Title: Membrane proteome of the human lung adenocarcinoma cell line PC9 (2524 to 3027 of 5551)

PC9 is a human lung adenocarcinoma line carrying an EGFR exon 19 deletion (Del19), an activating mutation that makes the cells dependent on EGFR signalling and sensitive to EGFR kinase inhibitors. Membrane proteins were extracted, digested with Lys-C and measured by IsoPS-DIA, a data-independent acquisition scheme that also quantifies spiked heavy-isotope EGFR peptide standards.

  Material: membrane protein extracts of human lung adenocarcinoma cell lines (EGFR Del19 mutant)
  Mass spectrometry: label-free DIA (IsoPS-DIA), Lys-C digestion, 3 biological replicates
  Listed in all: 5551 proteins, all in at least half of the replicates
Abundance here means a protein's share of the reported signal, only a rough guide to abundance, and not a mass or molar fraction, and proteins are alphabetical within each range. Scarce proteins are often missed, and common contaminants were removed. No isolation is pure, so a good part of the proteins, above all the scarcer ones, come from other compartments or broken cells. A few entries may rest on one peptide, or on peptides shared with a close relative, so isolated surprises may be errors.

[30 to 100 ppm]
gene name,name
ABHD17C,Alpha/beta hydrolase domain-containing protein 17C
ACOX3,Peroxisomal acyl-coenzyme A oxidase 3
ACP1,Low molecular weight phosphotyrosine protein phosphatase
ADGRF5,Adhesion G protein-coupled receptor F5
AIM2,Interferon-inducible protein AIM2
AK4,"Adenylate kinase 4, mitochondrial"
ANTXR1,Anthrax toxin receptor 1
BOK,Bcl-2-related ovarian killer protein
CD82,CD82 antigen
CLDN12,Claudin-12
CPSF6,Cleavage and polyadenylation specificity factor subunit 6
CSTB,Cystatin-B
ECI1,"Enoyl-CoA delta isomerase 1, mitochondrial"
EIF2B3,Translation initiation factor eIF2B subunit gamma
ERCC2,General transcription and DNA repair factor IIH helicase subunit XPD
FAM3A,Protein FAM3A
FN1,Fibronectin
G3BP1,Ras GTPase-activating protein-binding protein 1
GBA1,Lysosomal acid glucosylceramidase
GCAT,"2-amino-3-ketobutyrate coenzyme A ligase, mitochondrial"
GLA,Alpha-galactosidase A
GOLGA2,Golgin subfamily A member 2
GPNMB,Transmembrane glycoprotein NMB
HEATR1,HEAT repeat-containing protein 1
ISOC2,Isochorismatase domain-containing protein 2
JOSD1,Josephin-1
KANK2,KN motif and ankyrin repeat domain-containing protein 2
LAMA4,Laminin subunit alpha-4
LARP4,La-related protein 4
LRP6,Low-density lipoprotein receptor-related protein 6
MAN2B1,Lysosomal alpha-mannosidase
MTG1,Mitochondrial ribosome-associated GTPase 1
MYO19,Unconventional myosin-XIX
NADK2,"NAD kinase 2, mitochondrial"
NCBP1,Nuclear cap-binding protein subunit 1
NDRG3,Protein NDRG3
NENF,Neudesin
NUMB,Protein numb homolog
NUP188,Nucleoporin NUP188
OGT,UDP-N-acetylglucosamine--peptide N-acetylglucosaminyltransferase 110 kDa subunit
PC,"Pyruvate carboxylase, mitochondrial"
PDE12,"2',5'-phosphodiesterase 12"
PDLIM7,PDZ and LIM domain protein 7
PLD3,5'-3' exonuclease PLD3
POLR2A,DNA-directed RNA polymerase II subunit RPB1
POLR2E,"DNA-directed RNA polymerases I, II, and III subunit RPABC1"
RBBP4,Histone-binding protein RBBP4
RPS28,Small ribosomal subunit protein eS28
RRS1,Ribosome biogenesis regulatory protein homolog
RUNDC1,RUN domain-containing protein 1
SBDS,Ribosome maturation protein SBDS
SDC4,Syndecan-4
SEMA3A,Semaphorin-3A
SLC25A15,Mitochondrial ornithine transporter 1
SLC25A38,Mitochondrial glycine transporter
SNX13,Sorting nexin-13
SRP14,Signal recognition particle 14 kDa protein
SYNPO2L,Synaptopodin 2-like protein
TMEM68,DGAT1/2-independent enzyme synthesizing storage lipids
TNPO2,Transportin-2
TPCN1,Two pore channel protein 1
TRPM7,Transient receptor potential cation channel subfamily M member 7
TUBB3,Tubulin beta-3 chain
UBR4,E3 ubiquitin-protein ligase UBR4
XK,Endoplasmic reticulum membrane adapter protein XK
YWHAH,14-3-3 protein eta

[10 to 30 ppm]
gene,name
A2ML1,Alpha-2-macroglobulin-like protein 1
ABCA1,Phospholipid-transporting ATPase ABCA1
ABCA12,Glucosylceramide transporter ABCA12
ABCA2,ATP-binding cassette sub-family A member 2
ABCA7,Phospholipid-transporting ATPase ABCA7
ACACA,Acetyl-CoA carboxylase 1
ACOT4,Peroxisomal succinyl-coenzyme A thioesterase
ACSF2,"Medium-chain acyl-CoA ligase ACSF2, mitochondrial"
ADCYAP1,Pituitary adenylate cyclase-activating polypeptide
ADGRL2,Adhesion G protein-coupled receptor L2
ADH5,Alcohol dehydrogenase class-3
ADK,Adenosine kinase
AIMP2,Aminoacyl tRNA synthase complex-interacting multifunctional protein 2
AK1,Adenylate kinase isoenzyme 1
ALAS1,"5-aminolevulinate synthase, non-specific, mitochondrial"
ALDH16A1,Aldehyde dehydrogenase family 16 member A1
ALDH1B1,"Aldehyde dehydrogenase X, mitochondrial"
ALDH9A1,4-trimethylaminobutyraldehyde dehydrogenase
ALDOC,Fructose-bisphosphate aldolase C
AMFR,E3 ubiquitin-protein ligase AMFR
ANKRD27,Ankyrin repeat domain-containing protein 27
ANKRD50,Ankyrin repeat domain-containing protein 50
ANXA8L1,Annexin A8-like protein 1
AP1M2,AP-1 complex subunit mu-2
AP3M2,AP-3 complex subunit mu-2
APOL6,Apolipoprotein L6
ARHGAP39,Rho GTPase-activating protein 39
ARHGEF28,Rho guanine nucleotide exchange factor 28
ARHGEF7,Rho guanine nucleotide exchange factor 7
ARL2,ADP-ribosylation factor-like protein 2
ARMC9,LisH domain-containing protein ARMC9
ARPC5,Actin-related protein 2/3 complex subunit 5
ARRDC1,Arrestin domain-containing protein 1
ATG16L1,Autophagy-related protein 16-1
ATL1,Atlastin-1
ATP5MF,"ATP synthase F(0) complex subunit f, mitochondrial"
ATP6V1B2,"V-type proton ATPase subunit B, brain isoform"
ATR,Serine/threonine-protein kinase ATR
B3GALT6,"Beta-1,3-galactosyltransferase 6"
B3GAT3,Galactosylgalactosylxylosylprotein 3-beta-glucuronosyltransferase 3
B3GNT2,"N-acetyllactosaminide beta-1,3-N-acetylglucosaminyltransferase 2"
BANF1,Barrier-to-autointegration factor
BCL2L1,Bcl-2-like protein 1
BCL2L12,Bcl-2-like protein 12
BMS1,Ribosome biogenesis protein BMS1 homolog
BNIP2,BCL2/adenovirus E1B 19 kDa protein-interacting protein 2
BPIFB1,BPI fold-containing family B member 1
BPNT1,"3'(2'),5'-bisphosphate nucleotidase 1"
BRI3BP,BRI3-binding protein
BTF3,Transcription factor BTF3
C17orf75,Protein Njmu-R1
C18orf32,UPF0729 protein C18orf32
C3orf33,Protein C3orf33
C6orf47,Uncharacterized protein C6orf47
CACYBP,Calcyclin-binding protein
CAD,Multifunctional protein CAD
CARS2,"Probable cysteine--tRNA ligase, mitochondrial"
CCDC15,Coiled-coil domain-containing protein 15
CCM2,Cerebral cavernous malformations 2 protein
CCZ1B/CCZ1,Vacuolar fusion protein CCZ1 homolog B
CD99L2,CD99 antigen-like protein 2
CDC42BPA,Serine/threonine-protein kinase MRCK alpha
CDK5,Cyclin-dependent kinase 5
CELF1,CUGBP Elav-like family member 1
CELSR1,Cadherin EGF LAG seven-pass G-type receptor 1
CERS1,Ceramide synthase 1
CES1,Liver carboxylesterase 1
CFAP20,Cilia- and flagella-associated protein 20
CFAP74,Cilia- and flagella-associated protein 74
CHD4,Chromodomain-helicase-DNA-binding protein 4
CHST11,Carbohydrate sulfotransferase 11
CISD3,"CDGSH iron-sulfur domain-containing protein 3, mitochondrial"
CLCN5,H(+)/Cl(-) exchange transporter 5
CLIC4,Chloride intracellular channel protein 4
CLINT1,Clathrin interactor 1
CNTN1,Contactin-1
COPG2,Coatomer subunit gamma-2
CSNK1G2,Casein kinase I isoform gamma-2
CTNNAL1,Alpha-catulin
CUL1,Cullin-1
CUL4A,Cullin-4A
CYP7B1,Cytochrome P450 7B1
DAB2,Disabled homolog 2
DAGLA,Diacylglycerol lipase-alpha
DCAF1,DDB1- and CUL4-associated factor 1
DCAF13,DDB1- and CUL4-associated factor 13
DCAF7,DDB1- and CUL4-associated factor 7
DCUN1D3,DCN1-like protein 3
DDX31,ATP-dependent DNA helicase DDX31
DDX41,Probable ATP-dependent RNA helicase DDX41
DDX51,ATP-dependent RNA helicase DDX51
DDX54,ATP-dependent RNA helicase DDX54
DDX60,Probable ATP-dependent RNA helicase DDX60
DHRSX,Polyprenol dehydrogenase
DIAPH1,Protein diaphanous homolog 1
DIP2A,Disco-interacting protein 2 homolog A
DIS3,Exosome complex exonuclease RRP44
DLGAP4,Disks large-associated protein 4
DMD,Dystrophin
DNAJB6,DnaJ homolog subfamily B member 6
DNAJC18,DnaJ homolog subfamily C member 18
DNAJC3,DnaJ homolog subfamily C member 3
DNASE1L1,Deoxyribonuclease-1-like 1
DNMT1,DNA (cytosine-5)-methyltransferase 1
DRG1,Developmentally-regulated GTP-binding protein 1
DSC2,Desmocollin-2
ECT2,Protein ECT2
EDC4,Enhancer of mRNA-decapping protein 4
EEF1E1,Eukaryotic translation elongation factor 1 epsilon-1
EEPD1,Endonuclease/exonuclease/phosphatase family domain-containing protein 1
EFCAB13,EF-hand calcium-binding domain-containing protein 13
EIF1B/EIF1,Eukaryotic translation initiation factor 1b
EIF3D,Eukaryotic translation initiation factor 3 subunit D
EIF3E,Eukaryotic translation initiation factor 3 subunit E
EIF3H,Eukaryotic translation initiation factor 3 subunit H
EIF4A3,Eukaryotic initiation factor 4A-III
EIF4E,Eukaryotic translation initiation factor 4E
ELOB,Elongin-B
ELOVL1,Very long chain fatty acid elongase 1
EPB41L1,Band 4.1-like protein 1
EPB41L4B,Band 4.1-like protein 4B
EPHB3,Ephrin type-B receptor 3
EXOSC5,Exosome complex component RRP46
FANCI,Fanconi anemia group I protein
FARSA,Phenylalanine--tRNA ligase alpha subunit
FKTN,Ribitol-5-phosphate transferase FKTN
FLVCR1,Choline/ethanolamine transporter FLVCR1
FOCAD,Focadhesin
FOXRED1,FAD-dependent oxidoreductase domain-containing protein 1
FYCO1,FYVE and coiled-coil domain-containing protein 1
GAK,Cyclin-G-associated kinase
GAPVD1,GTPase-activating protein and VPS9 domain-containing protein 1
GAR1,H/ACA ribonucleoprotein complex subunit 1
GBE1,"1,4-alpha-glucan-branching enzyme"
GCNT2,"N-acetyllactosaminide beta-1,6-N-acetylglucosaminyl-transferase"
GEMIN4,Gem-associated protein 4
GEMIN5,Gem-associated protein 5
GFPT2,Glutamine--fructose-6-phosphate aminotransferase [isomerizing] 2
GGCX,Vitamin K-dependent gamma-carboxylase
GIGYF2,GRB10-interacting GYF protein 2
GNL2,Nucleolar GTP-binding protein 2
GOLGA4,Golgin subfamily A member 4
GOLT1A,Vesicle transport protein GOT1A
GORASP1,Golgi reassembly-stacking protein 1
GPAT4,Glycerol-3-phosphate acyltransferase 4
GRK6,G protein-coupled receptor kinase 6
GSR,"Glutathione reductase, mitochondrial"
GSTP1,Glutathione S-transferase P
GTF2H2/GTF2H2C,General transcription factor IIH subunit 2
GTF3C1,General transcription factor 3C polypeptide 1
GUSB,Beta-glucuronidase
HACD1,Very-long-chain (3R)-3-hydroxyacyl-CoA dehydratase 1
HACL1,2-hydroxyacyl-CoA lyase 1
HDGF,Hepatoma-derived growth factor
HEBP1,Heme-binding protein 1
HEXA,Beta-hexosaminidase subunit alpha
HGS,Hepatocyte growth factor-regulated tyrosine kinase substrate
HIP1,Huntingtin-interacting protein 1
HNRNPA0,Heterogeneous nuclear ribonucleoprotein A0
HNRNPAB,Heterogeneous nuclear ribonucleoprotein A/B
HNRNPF,Heterogeneous nuclear ribonucleoprotein F
HPRT1,Hypoxanthine-guanine phosphoribosyltransferase
HRAS,GTPase HRas
HYCC1,Hyccin
IDE,Insulin-degrading enzyme
IDI1,Isopentenyl-diphosphate Delta-isomerase 1
IGF2BP2,Insulin-like growth factor 2 mRNA-binding protein 2
IMPA2,Inositol monophosphatase 2
IMPDH2,Inosine-5'-monophosphate dehydrogenase 2
INPPL1,"Phosphatidylinositol 3,4,5-trisphosphate 5-phosphatase 2"
INSIG2,Insulin-induced gene 2 protein
INTS3,Integrator complex subunit 3
INTS7,Integrator complex subunit 7
IPO7,Importin-7
IVD,"Isovaleryl-CoA dehydrogenase, mitochondrial"
KDF1,Keratinocyte differentiation factor 1
KIAA0040,Uncharacterized protein KIAA0040
KIF4A,Chromosome-associated kinesin KIF4A
KLC1,Kinesin light chain 1
KRR1,KRR1 small subunit processome component homolog
LAMA5,Laminin subunit alpha-5
LAMTOR4,Ragulator complex protein LAMTOR4
LARP7,La-related protein 7
LARS2,"Leucine--tRNA ligase, mitochondrial"
LIMCH1,LIM and calponin homology domains-containing protein 1
LIN7C,Protein lin-7 homolog C
LIPA,Lysosomal acid lipase/cholesteryl ester hydrolase
LLGL1,Lethal(2) giant larvae protein homolog 1
LMBR1,Limb region 1 protein homolog
LMTK2,Serine/threonine-protein kinase LMTK2
LTN1,E3 ubiquitin-protein ligase listerin
LY6K,Lymphocyte antigen 6K
LYPLA2,Acyl-protein thioesterase 2
LYPLAL1,Lysophospholipase-like protein 1
LYRM4,LYR motif-containing protein 4
MACC1,Metastasis-associated in colon cancer protein 1
MAK16,Protein MAK16 homolog
MANEA,"Glycoprotein endo-alpha-1,2-mannosidase"
MAOA,Amine oxidase [flavin-containing] A
MBNL1,Muscleblind-like protein 1
MED15,Mediator of RNA polymerase II transcription subunit 15
MED24,Mediator of RNA polymerase II transcription subunit 24
MEGF9,Multiple epidermal growth factor-like domains protein 9
MEMO1,Protein MEMO1
METTL9,Protein-L-histidine N-pros-methyltransferase
MFSD3,Major facilitator superfamily domain-containing protein 3
MGAT4A,"Alpha-1,3-mannosyl-glycoprotein 4-beta-N-acetylglucosaminyltransferase A"
MINK1,Misshapen-like kinase 1
MRPL19,Large ribosomal subunit protein bL19m
MRPL24,Large ribosomal subunit protein uL24m
MRPL32,Large ribosomal subunit protein bL32m
MRPL42,Large ribosomal subunit protein mL42
MRPS14,Small ribosomal subunit protein uS14m
MRPS18B,Small ribosomal subunit protein mS40
MSMO1,Methylsterol monooxygenase 1
MSN,Moesin
MST1R,Macrophage-stimulating protein receptor
MTO1,"5-taurinomethyluridine-[tRNA] synthase subunit MTO1, mitochondrial"
MTPAP,"Poly(A) RNA polymerase, mitochondrial"
MTX2,Metaxin-2
MYEF2,Myelin expression factor 2
MYH11,Myosin-11
MYO5C,Unconventional myosin-Vc
NARS1,"Asparagine--tRNA ligase, cytoplasmic"
NCAPG2,Condensin-2 complex subunit G2
NDUFB1,NADH dehydrogenase [ubiquinone] 1 beta subcomplex subunit 1
NDUFB11,"NADH dehydrogenase [ubiquinone] 1 beta subcomplex subunit 11, mitochondrial"
NDUFB7,NADH dehydrogenase [ubiquinone] 1 beta subcomplex subunit 7
NDUFS4,"NADH dehydrogenase [ubiquinone] iron-sulfur protein 4, mitochondrial"
NDUFV2,"NADH dehydrogenase [ubiquinone] flavoprotein 2, mitochondrial"
NEDD8,Ubiquitin-like protein NEDD8
NF2,Merlin
NIBAN1,Protein Niban 1
NIF3L1,NIF3-like protein 1
NKAP,NF-kappa-B-activating protein
NLRX1,NLR family member X1
NOA1,Nitric oxide-associated protein 1
NOC3L,Nucleolar complex protein 3 homolog
NOL4,Nucleolar protein 4
NOTCH1,Neurogenic locus notch homolog protein 1
NOTCH3,Neurogenic locus notch homolog protein 3
NRDC,Nardilysin
NRP1,Neuropilin-1
NT5DC2,5'-nucleotidase domain-containing protein 2
NTPCR,Cancer-related nucleoside-triphosphatase
NUP62,Nuclear pore glycoprotein p62
NUP85,Nuclear pore complex protein Nup85
OLA1,Obg-like ATPase 1
OPN3,Opsin-3
ORC4,Origin recognition complex subunit 4
ORMDL3,ORM1-like protein 3
OSBP,Oxysterol-binding protein 1
OSBPL10,Oxysterol-binding protein-related protein 10
OTULINL,Inactive ubiquitin thioesterase OTULINL
PAK6,Serine/threonine-protein kinase PAK 6
PARD3,Partitioning defective 3 homolog
PARP14,Protein mono-ADP-ribosyltransferase PARP14
PATL1,Protein PAT1 homolog 1
PCCB,"Propionyl-CoA carboxylase beta chain, mitochondrial"
PCDH7,Protocadherin-7
PCID2,PCI domain-containing protein 2
PCNX3,Pecanex-like protein 3
PCYT1A,Choline-phosphate cytidylyltransferase A
PDAP1,28 kDa heat- and acid-stable phosphoprotein
PDF,"Peptide deformylase, mitochondrial"
PDIA5,Protein disulfide-isomerase A5
PDK1,"[Pyruvate dehydrogenase (acetyl-transferring)] kinase isozyme 1, mitochondrial"
PEA15,Astrocytic phosphoprotein PEA-15
PFN2,Profilin-2
PGAM5,"Serine/threonine-protein phosphatase PGAM5, mitochondrial"
PHLDA1,Pleckstrin homology-like domain family A member 1
PI4K2B,Phosphatidylinositol 4-kinase type 2-beta
PIGQ,Phosphatidylinositol N-acetylglucosaminyltransferase subunit Q
PIK3R4,Phosphoinositide 3-kinase regulatory subunit 4
PIP4K2C,Phosphatidylinositol 5-phosphate 4-kinase type-2 gamma
PLA2G7,Platelet-activating factor acetylhydrolase
PLAAT3,Phospholipase A and acyltransferase 3
PLEK2,Pleckstrin-2
PLEKHA2,Pleckstrin homology domain-containing family A member 2
PLOD3,Multifunctional procollagen lysine hydroxylase and glycosyltransferase LH3
PLPP3,Phospholipid phosphatase 3
PNN,Pinin
POLDIP2,Polymerase delta-interacting protein 2
POLE3,DNA polymerase epsilon subunit 3
POLR1B,DNA-directed RNA polymerase I subunit RPA2
PPAN,Suppressor of SWI4 1 homolog
PPP1R10,Serine/threonine-protein phosphatase 1 regulatory subunit 10
PPP1R16A,Protein phosphatase 1 regulatory subunit 16A
PRDX6,Peroxiredoxin-6
PRIM1,DNA primase small subunit
PRNP,Major prion protein
PRPF31,U4/U6 small nuclear ribonucleoprotein Prp31
PRPF38B,Pre-mRNA-splicing factor 38B
PRPF4,U4/U6 small nuclear ribonucleoprotein Prp4
PRSS23,Serine protease 23
PSAT1,Phosphoserine aminotransferase
PSMA2,Proteasome subunit alpha type-2
PSMA4,Proteasome subunit alpha type-4
PSMB1,Proteasome subunit beta type-1
PSMB5,Proteasome subunit beta type-5
PSMD1,26S proteasome non-ATPase regulatory subunit 1
PSMD13,26S proteasome non-ATPase regulatory subunit 13
PSMD3,26S proteasome non-ATPase regulatory subunit 3
PSMD5,26S proteasome non-ATPase regulatory subunit 5
PSMD6,26S proteasome non-ATPase regulatory subunit 6
PSMD7,26S proteasome non-ATPase regulatory subunit 7
PTPN13,Tyrosine-protein phosphatase non-receptor type 13
PUS1,Pseudouridylate synthase 1 homolog
QDPR,Dihydropteridine reductase
QRSL1,"Glutamyl-tRNA(Gln) amidotransferase subunit A, mitochondrial"
RAB24,Ras-related protein Rab-24
RAB3D,Ras-related protein Rab-3D
RABGAP1,Rab GTPase-activating protein 1
RANBP1,Ran-specific GTPase-activating protein
RAP1GDS1,Rap1 GTPase-GDP dissociation stimulator 1
RAP2C,Ras-related protein Rap-2c
RASA3,Ras GTPase-activating protein 3
RASAL2,Ras GTPase-activating protein nGAP
RBM25,RNA-binding protein 25
RBM27,RNA-binding protein 27
RBM42,RNA-binding protein 42
RBP1,Retinol-binding protein 1
RFC5,Replication factor C subunit 5
RHEB,GTP-binding protein Rheb
RICTOR,Rapamycin-insensitive companion of mTOR
RMDN2,Regulator of microtubule dynamics protein 2
RNF185,E3 ubiquitin-protein ligase RNF185
RNF5,E3 ubiquitin-protein ligase RNF5
RPA1,Replication protein A 70 kDa DNA-binding subunit
RPL37A,Large ribosomal subunit protein eL43
RPL39/RPL39P5,Large ribosomal subunit protein eL39
RPRD1B,Regulation of nuclear pre-mRNA domain-containing protein 1B
RPS6KA3,Ribosomal protein S6 kinase alpha-3
RPS6KA4,Ribosomal protein S6 kinase alpha-4
RPUSD3,Mitochondrial mRNA pseudouridine synthase RPUSD3
RRP1B,Ribosomal RNA processing protein 1 homolog B
RRP7A,Ribosomal RNA-processing protein 7 homolog A
RSPRY1,RING finger and SPRY domain-containing protein 1
RTN4IP1,"NAD(P)H oxidoreductase RTN4IP1, mitochondrial"
SCYL2,SCY1-like protein 2
SEC16A,Protein transport protein Sec16A
SELENOS,Selenoprotein S
SEPTIN7,Septin-7
SERINC5,Serine incorporator 5
SF3A2,Splicing factor 3A subunit 2
SHMT1,"Serine hydroxymethyltransferase, cytosolic"
SIN3B,Paired amphipathic helix protein Sin3b
SKIC3,Superkiller complex protein 3
SLC12A8,Solute carrier family 12 member 8
SLC12A9,Solute carrier family 12 member 9
SLC16A5,Monocarboxylate transporter 6
SLC22A23,Solute carrier family 22 member 23
SLC25A46,Mitochondrial outer membrane protein SLC25A46
SLC30A5,Proton-coupled zinc antiporter SLC30A5
SLC39A9,Zinc transporter ZIP9
SLC46A1,Proton-coupled folate transporter
SLC4A11,Solute carrier family 4 member 11
SLC5A6,Sodium-dependent multivitamin transporter
SLC7A2,Cationic amino acid transporter 2
SLK,STE20-like serine/threonine-protein kinase
SMARCA1,SWI/SNF-related matrix-associated actin-dependent regulator of chromatin subfamily A member 1
SMC1A,Structural maintenance of chromosomes protein 1A
SMC5,Structural maintenance of chromosomes protein 5
SMIM22,Small integral membrane protein 22
SMIM8,Small integral membrane protein 8
SNRPF,Small nuclear ribonucleoprotein F
SNX19,Sorting nexin-19
SNX6,Sorting nexin-6
SNX8,Sorting nexin-8
SORCS2,VPS10 domain-containing receptor SorCS2
SPART,Spartin
SPG11,Spatacsin
SPRY1,Protein sprouty homolog 1
SRPK2,SRSF protein kinase 2
SRSF5,Serine/arginine-rich splicing factor 5
SRSF7,Serine/arginine-rich splicing factor 7
STAG2,Cohesin subunit SA-2
STAM2,Signal transducing adapter molecule 2
STAT1,Signal transducer and activator of transcription 1-alpha/beta
STAT3,Signal transducer and activator of transcription 3
STAU1,Double-stranded RNA-binding protein Staufen homolog 1
STX10,Syntaxin-10
STX18,Syntaxin-18
SUPV3L1,"ATP-dependent RNA helicase SUPV3L1, mitochondrial"
SURF6,Surfeit locus protein 6
SYNE1,Nesprin-1
TANC1,Protein TANC1
TAPT1,Transmembrane anterior posterior transformation protein 1 homolog
TBC1D10A,TBC1 domain family member 10A
TBC1D24,TBC1 domain family member 24
TBC1D9B,TBC1 domain family member 9B
TIMM23/TIMM23B,Mitochondrial import inner membrane translocase subunit Tim23
TMEM120A,Transmembrane protein 120A
TMEM209,Transmembrane protein 209
TMEM248,Transmembrane protein 248
TMEM59,Transmembrane protein 59
TMEM65,Transmembrane protein 65
TMEM67,Meckelin
TMPRSS4,Transmembrane protease serine 4
TNKS1BP1,182 kDa tankyrase-1-binding protein
TOP2A,DNA topoisomerase 2-alpha
TPCN2,Two pore channel protein 2
TPD52L1,Tumor protein D53
TPP2,Tripeptidyl-peptidase 2
TPR,Nucleoprotein TPR
TRAF2,TNF receptor-associated factor 2
TRAM1L1,Translocating chain-associated membrane protein 1-like 1
TRIM16,Tripartite motif-containing protein 16
TRIM32,E3 ubiquitin-protein ligase TRIM32
TRNT1,"CCA tRNA nucleotidyltransferase 1, mitochondrial"
TRRAP,Transformation/transcription domain-associated protein
TSG101,Tumor susceptibility gene 101 protein
TSPAN8,Tetraspanin-8
TTLL12,Tubulin--tyrosine ligase-like protein 12
TUSC2,Tumor suppressor candidate 2
TVP23B,Golgi apparatus membrane protein TVP23 homolog B
TXNDC17,Thioredoxin domain-containing protein 17
TXNL1,Thioredoxin-like protein 1
UBASH3A,Ubiquitin-associated and SH3 domain-containing protein A
UBTD2,Ubiquitin domain-containing protein 2
UFM1,Ubiquitin-fold modifier 1
UPP1,Uridine phosphorylase 1
USP14,Ubiquitin carboxyl-terminal hydrolase 14
USP5,Ubiquitin carboxyl-terminal hydrolase 5
UTP11,Probable U3 small nucleolar RNA-associated protein 11
VANGL2,Vang-like protein 2
VILL,Villin-like protein
VPS36,Vacuolar protein-sorting-associated protein 36
VPS51,Vacuolar protein sorting-associated protein 51 homolog
WASL,Actin nucleation-promoting factor WASL
WDFY1,WD repeat and FYVE domain-containing protein 1
WDHD1,WD repeat and HMG-box DNA-binding protein 1
WDR36,WD repeat-containing protein 36
XPO5,Exportin-5
YIPF6,Protein YIPF6
ZC3HC1,Zinc finger C3HC-type protein 1
ZDHHC20,Palmitoyltransferase ZDHHC20
ZDHHC7,Palmitoyltransferase ZDHHC7